Mus musculus Akr1b1 Aldo-keto reductase family 1 member B1 (entries 1 to 296 of 592)

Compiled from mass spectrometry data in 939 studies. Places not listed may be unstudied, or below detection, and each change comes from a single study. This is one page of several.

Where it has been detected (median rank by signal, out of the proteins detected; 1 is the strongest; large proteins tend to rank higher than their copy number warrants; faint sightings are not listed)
* late 2-cell embryo — rank 22 of 5200 (2 studies, 19 to 26)
* late 1-cell embryo — rank 24 of 5200 (2 studies, 19 to 28)
* MII oocytes — rank 28 of 5200 (3 studies, 16 to 50)
* testis — rank 36 of 5500 (8 studies, middle half 27 to 44)
* morula — rank 30 of 2400 (4 studies, 15 to 49)
* granulosa cells — rank 34 of 3200 (1 study)
* 8-cell embryo — rank 28 of 1900 (4 studies, 14 to 45)
* Hepa 1-6 cells — rank 60 of 7800 (1 study)
* prostate — rank 40 of 3100 (2 studies, 26 to 53)
* 4-cell embryo — rank 30 of 1700 (4 studies, 14 to 47)
* metaphase II oocytes — rank 34 of 1600 (1 study)
* rectus femoris muscle — rank 45 of 2700 (1 study)
* peripheral nerve — rank 48 of 2900 (1 study)
* 1-cell embryo — rank 40 of 2000 (2 studies, 32 to 49)
* germinal vesicle oocytes — rank 57 of 3800 (2 studies, 34 to 80)
* blastocyst — rank 62 of 4200 (5 studies, 41 to 140)
* 2-cell embryo — rank 42 of 1800 (2 studies, 34 to 51)
* peritoneal mast cells — rank 78 of 4700 (1 study)
* oocytes — rank 53 of 2000 (7 studies, 18 to 140)
* preosteoclasts — rank 89 of 5600 (1 study)
* kidney glomerulus — rank 120 of 8800 (1 study)
* urinary catheter (Mus musculus with Enterococcus faecalis) — rank 16 of 140 (1 study)
* glomeruli — rank 140 of 9700 (1 study)
* Pfa1 cells — rank 92 of 4100 (1 study)
* T cells — rank 100 of 5100 (4 studies, 64 to 340)
* peritoneal macrophages — rank 120 of 6800 (1 study)
* spleen T cells — rank 85 of 3300 (1 study)
* muscle-tendon junction — rank 87 of 3400 (1 study)
* bone marrow inflammatory monocytes — rank 120 of 6700 (1 study)
* naive CD8+ T cells — rank 100 of 4700 (2 studies, 58 to 150)
* round spermatids — rank 120 of 6100 (2 studies, 110 to 130)
* spleen B cells — rank 120 of 5900 (2 studies, 110 to 130)
* ovary — rank 130 of 6900 (2 studies, 89 to 180)
* alveolar macrophages — rank 100 of 4000 (1 study)
* RAW264.7 cells (Mus musculus with Streptococcus suis) — rank 86 of 2800 (1 study)
* muscle stem cells — rank 130 of 5900 (2 studies, 24 to 230)
* gonadal white adipocytes — rank 150 of 7600 (1 study)
* marginal zone B cells — rank 120 of 4900 (1 study)
* splenic marginal zone B cells — rank 120 of 4900 (1 study)
* bone marrow pro/pre-B cells — rank 120 of 4200 (1 study)
* peritoneal exudate cells — rank 120 of 4700 (1 study)
* activated B cells — rank 160 of 7800 (2 studies, 110 to 210)
* cultured microglia — rank 150 of 7000 (1 study)
* splenic CD4+ T cells — rank 75 of 1700 (1 study)
* LM3 cells — rank 140 of 5800 (1 study)
* sciatic nerve — rank 140 of 5500 (6 studies, 71 to 390)
* subcutaneous adipose tissue — rank 150 of 6200 (2 studies, 100 to 200)
* extensor digitorum longus muscle — rank 110 of 3400 (2 studies, 100 to 120)
* oocytes and preimplantation embryos — rank 99 of 2600 (1 study)
* microglia — rank 150 of 5600 (10 studies, middle half 99 to 250)
* liver endothelial cells — rank 130 of 4100 (1 study)
* monocytic MDSCs — rank 87 of 1900 (1 study)
* pluripotent stem cells — rank 170 of 7000 (1 study)
* thymus — rank 180 of 7800 (3 studies, 58 to 300)
* N9 microglia — rank 170 of 6300 (1 study)
* gastrocnemius muscle — rank 100 of 2300 (8 studies, middle half 68 to 120)
* left atrium — rank 160 of 5300 (2 studies, 140 to 180)
* embryo — rank 160 of 5400 (2 studies, 22 to 300)
* muscle — rank 100 of 2200 (2 studies, 94 to 110)
* quadriceps muscle — rank 120 of 3100 (3 studies)
* splenic red pulp macrophages — rank 180 of 6400 (1 study)
* neuroblastoma tumor — rank 200 of 8200 (2 studies, 150 to 250)
* triceps brachii muscle — rank 99 of 2000 (1 study)
* right atrium — rank 160 of 5500 (2 studies, 160 to 170)
* spleen — rank 180 of 6300 (12 studies, middle half 150 to 320)
* MH22a cells — rank 180 of 6300 (1 study)
* heart infarct border zone — rank 120 of 2900 (1 study)
* spermatogonia — rank 180 of 5900 (2 studies, 160 to 200)
* right ventricle — rank 160 of 4800 (4 studies, 130 to 180)
* blood myeloid cells — rank 180 of 6000 (1 study)
* RAW264.7 cells — rank 150 of 3800 (6 studies, 88 to 390)
* preMegE bone marrow progenitors — rank 160 of 4200 (1 study)
* skeletal muscle — rank 130 of 3000 (18 studies, middle half 97 to 230)
* C2C12 myotubes — rank 150 of 3800 (3 studies, 100 to 360)
* spermatocytes — rank 210 of 7000 (1 study)
* heart left ventricle — rank 120 of 2500 (8 studies, middle half 120 to 180)
* submandibular gland — rank 160 of 3900 (1 study)
* left ventricle — rank 170 of 4600 (7 studies, 100 to 400)
* skin fibroblasts — rank 190 of 5400 (1 study)
* sublingual gland — rank 160 of 3900 (1 study)
* glomerular endothelial cells — rank 160 of 4000 (1 study)
* C2C12 cells — rank 200 of 6100 (2 studies, 150 to 250)
* B16-F10 cells — rank 230 of 7400 (1 study)
* bone marrow monocytes — rank 170 of 4100 (1 study)
* GT1-7 cells — rank 160 of 3700 (1 study)
* gastruloids — rank 190 of 5000 (1 study)
* soleus muscle — rank 160 of 3500 (8 studies, middle half 120 to 200)
* posterior presomitic mesoderm — rank 230 of 7400 (1 study)
* tibialis anterior muscle — rank 120 of 1900 (4 studies, 81 to 150)
* CGR8 cells — rank 220 of 6000 (1 study)
* sperm — rank 180 of 4200 (3 studies, 160 to 280)
* somites — rank 250 of 7500 (1 study)
* anterior presomitic mesoderm — rank 250 of 7500 (1 study)
* natural killer cells — rank 200 of 4600 (2 studies, 120 to 270)
* epididymal white adipose tissue — rank 200 of 4600 (4 studies, 100 to 370)
* lung — rank 210 of 5000 (21 studies, middle half 170 to 330)
* seminal vesicle — rank 69 of 560 (1 study)
* cancer-associated fibroblasts — rank 220 of 5500 (1 study)
* liver sinusoidal endothelial cells — rank 240 of 6500 (1 study)
* full-grown oocytes — rank 170 of 3200 (2 studies, 72 to 260)
* J774A.1 cells — rank 230 of 5900 (1 study)
* CD4+ T cells — rank 240 of 6100 (9 studies, middle half 88 to 380)
* blood progenitor cells — rank 280 of 8300 (1 study)
* pulmonary artery smooth muscle cells — rank 150 of 2200 (1 study)
* aortic root — rank 160 of 2400 (1 study)
* B cells — rank 220 of 4700 (2 studies, 100 to 330)
* embryonic stem cells — rank 220 of 4900 (26 studies, middle half 180 to 350)
* midbrain — rank 230 of 5100 (1 study)
* small cell lung cancer cells — rank 240 of 5700 (1 study)
* visceral adipose tissue — rank 260 of 6300 (2 studies, 110 to 400)
* B16 cells — rank 240 of 5600 (1 study)
* tear fluid — rank 120 of 1300 (2 studies, 99 to 140)
* distal colon — rank 250 of 6000 (1 study)
* Paneth cells (Mus musculus with Salmonella enterica) — rank 220 of 4600 (1 study)
* AML cells — rank 250 of 5600 (1 study)
* Paneth cells — rank 230 of 4600 (1 study)
* leukemia stem cells — rank 260 of 6100 (2 studies, 160 to 360)
* head — rank 260 of 5800 (1 study)
* heart — rank 200 of 3400 (38 studies, middle half 160 to 290)
* glomerulus — rank 220 of 4200 (5 studies, 60 to 530)
* IMG microglial cells — rank 300 of 7700 (2 studies, 260 to 350)
* aorta — rank 180 of 2800 (6 studies, 160 to 410)
* lung tumor — rank 250 of 5000 (2 studies, 120 to 370)
* spinal cord macrophages — rank 320 of 8400 (1 study)
* lens fiber cells — rank 170 of 2300 (1 study)
* diaphragm — rank 280 of 6100 (1 study)
* macrophages — rank 270 of 5500 (2 studies, 200 to 340)
* bone marrow-derived macrophages — rank 220 of 3500 (12 studies, middle half 180 to 310)
* AML12 cells — rank 270 of 5600 (2 studies, 200 to 350)
* kidney — rank 260 of 4800 (28 studies, middle half 160 to 440)
* subcutaneous white adipose tissue — rank 290 of 6100 (3 studies, 61 to 700)
* EpH4 cells — rank 160 of 1800 (1 study)
* BV-2 cells — rank 290 of 6000 (5 studies, 250 to 400)
* immortalized macrophages — rank 220 of 3400 (2 studies, 190 to 250)
* LLC cells — rank 280 of 5500 (1 study)
* thoracic aorta — rank 260 of 4400 (2 studies, 200 to 310)
* immortalized bone marrow-derived macrophages — rank 260 of 4400 (5 studies, 140 to 350)
* γδT17 cells — rank 310 of 6100 (1 study)
* lung tumor-derived cells — rank 170 of 1800 (1 study)
* lung adenocarcinoma cells — rank 300 of 5500 (1 study)
* type II pneumocytes — rank 160 of 1600 (1 study)
* iKras PDAC cells — rank 290 of 5100 (1 study)
* NIH-3T3 cells — rank 270 of 4100 (10 studies, middle half 110 to 450)
* T-cell blasts — rank 270 of 4100 (1 study)
* CD8+ T cells — rank 340 of 6500 (15 studies, middle half 270 to 550)
* cytotoxic T cells — rank 340 of 6600 (5 studies, 280 to 470)
* Hoxb8-derived macrophages — rank 310 of 5100 (2 studies, 290 to 320)
* pancreatic islets — rank 320 of 5500 (7 studies, 180 to 360)
* pancreas — rank 360 of 7000 (3 studies, 310 to 370)
* 3T3-L1 adipocytes — rank 240 of 3000 (1 study)
* kidney (Mus musculus with Mouse kidney parvovirus) — rank 200 of 2100 (1 study)
* activated T cells — rank 210 of 2300 (1 study)
* cardiac outflow tract — rank 350 of 6200 (1 study)
* pre-B cells — rank 240 of 3000 (2 studies, 140 to 340)
* adipose tissue — rank 360 of 6500 (1 study)
* flexor digitorum brevis muscle — rank 180 of 1700 (1 study)
* activated splenocytes — rank 320 of 5000 (1 study)
* MPC3 cells — rank 230 of 2500 (1 study)
* tenocytes — rank 360 of 6200 (1 study)
* CLU177 cells — rank 290 of 4100 (1 study)
* cecum — rank 300 of 4200 (1 study)
* alveolar type 2 cells — rank 280 of 3700 (1 study)
* cornea — rank 140 of 1000 (2 studies, 140 to 150)
* NCU10K cells — rank 280 of 3600 (1 study)
* naive CD4+ T cells — rank 270 of 3500 (4 studies, 65 to 1200)
* podocytes — rank 350 of 5500 (2 studies, 100 to 590)
* preCFU-E bone marrow progenitors — rank 310 of 4400 (1 study)
* BMA3.1A7 cells — rank 350 of 5500 (1 study)
* retinal progenitor cells — rank 320 of 4700 (1 study)
* cochlea — rank 170 of 1300 (1 study)
* cardiomyocytes — rank 200 of 1800 (3 studies, 150 to 250)
* bEnd.3 cells — rank 350 of 5300 (2 studies, 280 to 410)
* Neuro-2a cells — rank 340 of 5200 (4 studies, 140 to 700)
* kidney medullary cells — rank 310 of 4200 (1 study)
* inhibitory forebrain neurons — rank 300 of 3800 (1 study)
* Y1 cells — rank 280 of 3400 (1 study)
* astrocytes — rank 410 of 6800 (2 studies, 220 to 590)
* colon — rank 280 of 3300 (12 studies, middle half 260 to 300)
* kidney tubules — rank 380 of 6100 (2 studies)
* proximal colon — rank 380 of 5900 (1 study)
* bone marrow-derived macrophages (Mus musculus with Mycobacterium avium) — rank 230 of 2100 (1 study)
* stomach — rank 440 of 7700 (3 studies, 250 to 1100)
* cortical astrocytes — rank 320 of 3900 (2 studies, 270 to 360)
* bone marrow stromal cells — rank 140 of 800 (1 study)
* cortico-hippocampal neurons — rank 320 of 3800 (1 study)
* hepatocellular carcinoma tumor — rank 170 of 1100 (1 study)
* hematopoietic progenitor cells — rank 430 of 6600 (1 study)
* gonadal white adipose tissue — rank 170 of 1000 (1 study)
* hematopoietic stem cells — rank 210 of 1500 (3 studies, 84 to 400)
* brown adipose tissue — rank 360 of 4300 (11 studies, middle half 300 to 500)
* mIMCD-3 cells — rank 390 of 5100 (2 studies, 350 to 420)
* bone marrow — rank 280 of 2600 (5 studies, 270 to 790)
* CT26 cells — rank 250 of 2100 (1 study)
* cortical projection neurons — rank 210 of 1400 (1 study)
* primary myoblasts — rank 390 of 5000 (2 studies, 210 to 580)
* Ba/F3 cells — rank 390 of 4900 (3 studies, 380 to 430)
* paw skin — rank 470 of 6900 (2 studies, 430 to 510)
* small mesenteric artery — rank 190 of 1100 (1 study)
* embryo head — rank 490 of 7400 (1 study)
* kidney abscess (Mus musculus with Staphylococcus aureus) — rank 260 of 2100 (1 study)
* cortical cultures (Mus musculus with Human alphaherpesvirus 1) — rank 370 of 4100 (1 study)
* osteoclasts — rank 340 of 3400 (1 study)
* lymph node T cells — rank 480 of 7000 (1 study)
* circle of Willis — rank 360 of 4000 (1 study)
* mast cells — rank 470 of 6600 (1 study)
* mesangial cells — rank 340 of 3500 (1 study)
* neural retina — rank 460 of 6200 (2 studies, 370 to 550)
* colon (Mus musculus with Citrobacter rodentium) — rank 410 of 4700 (1 study)
* neural progenitor cells — rank 290 of 2400 (3 studies, 280 to 430)
* forebrain — rank 410 of 4700 (2 studies, 350 to 460)
* spinal cord stem cell cultures — rank 420 of 4900 (1 study)
* pancreatic cancer cells — rank 510 of 7100 (1 study)
* muscle satellite cells — rank 320 of 2700 (1 study)
* cornea (Mus musculus with Homo sapiens) — rank 180 of 830 (1 study)
* blood basophils — rank 390 of 3700 (1 study)
* fetal liver HSPCs — rank 390 of 3800 (1 study)
* LSK hematopoietic stem and progenitor cells — rank 250 of 1500 (1 study)
* lens — rank 350 of 3100 (2 studies, 350 to 360)
* skin — rank 330 of 2600 (4 studies, 210 to 420)
* dorsal root ganglion macrophages — rank 280 of 1900 (1 study)
* Hoxb8-FL cells — rank 330 of 2600 (1 study)
* nucleus pulposus — rank 420 of 4300 (1 study)
* striatum — rank 440 of 4700 (11 studies, middle half 330 to 790)
* cortical cultures — rank 420 of 4200 (1 study)
* spinal cord — rank 370 of 3300 (6 studies, 280 to 560)
* somatosensory cortex — rank 100 of 250 (1 study)
* bronchoalveolar lavage fluid — rank 280 of 1900 (2 studies, 170 to 400)
* intestine — rank 510 of 6000 (4 studies, 190 to 1600)
* colonic mucus — rank 260 of 1500 (1 study)
* lymph node fibroblastic reticular cells — rank 350 of 2800 (1 study)
* abscess interface (Mus musculus with Staphylococcus aureus) — rank 310 of 2200 (1 study)
* neocortex — rank 480 of 5100 (1 study)
* dorsal root ganglion — rank 600 of 7900 (3 studies, 540 to 630)
* NSC-34 cells — rank 540 of 6300 (1 study)
* fibroblasts — rank 540 of 6400 (2 studies, 290 to 800)
* pancreatic beta cells — rank 360 of 2700 (2 studies, 190 to 530)
* prefrontal cortex — rank 490 of 5100 (3 studies, 360 to 640)
* middle cerebral artery — rank 230 of 1100 (1 study)
* primary neurons — rank 490 of 5000 (2 studies, 480 to 510)
* C2C12 myoblasts — rank 290 of 1700 (1 study)
* E0771 cells — rank 540 of 6000 (1 study)
* mammary xenograft tumor (Homo sapiens with Mus musculus) — rank 640 of 8100 (1 study)
* mammary tumor cells — rank 370 of 2800 (2 studies, 240 to 500)
* calvarial osteoblasts — rank 500 of 4800 (1 study)
* synovial fluid — rank 320 of 2000 (1 study)
* embryonic fibroblasts — rank 520 of 5000 (25 studies, middle half 440 to 680)
* Th2 cells — rank 620 of 7200 (2 studies, 310 to 940)
* hippocampal neurons — rank 640 of 7300 (2 studies, 480 to 800)
* forearm bone — rank 610 of 6400 (1 study)
* femur — rank 460 of 3700 (2 studies, 310 to 620)
* trachea — rank 280 of 1300 (1 study)
* brain endothelial cells — rank 470 of 3700 (6 studies, 290 to 660)
* cortex — rank 450 of 3400 (4 studies, 410 to 530)
* pericytes — rank 560 of 5000 (1 study)
* pelvis — rank 620 of 6100 (1 study)
* corpus callosum — rank 560 of 5100 (2 studies, 530 to 600)
* MEF cells — rank 570 of 5100 (1 study)
* olfactory bulb — rank 480 of 3600 (3 studies, 400 to 720)
* carotid artery — rank 140 of 300 (1 study)
* gastric epithelial cells — rank 530 of 4400 (1 study)
* ear dermis — rank 360 of 2000 (1 study)
* Hoxb8 progenitor cells — rank 560 of 4800 (1 study)
* hepatoma cells — rank 760 of 8600 (1 study)
* reticulocytes — rank 370 of 2000 (1 study)
* lung neutrophils — rank 530 of 4000 (2 studies, 410 to 650)
* KPK cells — rank 510 of 3700 (1 study)
* cerebral cortex — rank 560 of 4400 (16 studies, middle half 470 to 860)
* hippocampus — rank 540 of 4100 (48 studies, middle half 440 to 650)
* ventral tegmental area — rank 490 of 3200 (1 study)
* tendon — rank 460 of 3000 (2 studies, 140 to 780)
* brainstem — rank 600 of 5000 (2 studies, 550 to 660)
* pancreatic ductal adenocarcinoma xenograft (Homo sapiens with Mus musculus) — rank 460 of 2800 (1 study)
* hypothalamus — rank 540 of 3900 (9 studies, middle half 310 to 610)
* brain — rank 580 of 4400 (47 studies, middle half 440 to 740)
* bone marrow-derived dendritic cells (Mus musculus with Murine coronavirus) — rank 440 of 2600 (1 study)
* spinal cord neural stem cells — rank 640 of 5400 (1 study)
* thalamus — rank 630 of 5200 (2 studies, 590 to 660)
* intestinal dendritic cells — rank 210 of 580 (1 study)
* calvaria — rank 590 of 4600 (1 study)
* back skin dermis — rank 380 of 1900 (1 study)
* lung fibroblasts — rank 750 of 7100 (1 study)
* pancreatic epithelial cells — rank 660 of 5400 (1 study)
* colon tuft cells — rank 260 of 830 (1 study)
* reprogrammed hepatocytes — rank 560 of 3800 (1 study)
* TtT/GF cells — rank 400 of 2000 (1 study)
* bone marrow neutrophils — rank 580 of 4000 (3 studies, 480 to 1000)
* cultured hippocampal neurons — rank 600 of 4400 (1 study)
* MutuDC cells — rank 740 of 6400 (1 study)
* forepaw — rank 550 of 3500 (1 study)
* pancreatic cancer organoids — rank 670 of 5100 (1 study)
* intestinal epithelial cells — rank 800 of 7300 (1 study)
* frontal cortex — rank 620 of 4200 (3 studies, 380 to 630)
* cortical neurons — rank 670 of 4900 (9 studies, middle half 470 to 680)
* jejunum — rank 650 of 4500 (4 studies, 540 to 830)
* intestinal organoids — rank 650 of 4600 (3 studies, 630 to 1600)
* cone photoreceptors — rank 330 of 1100 (1 study)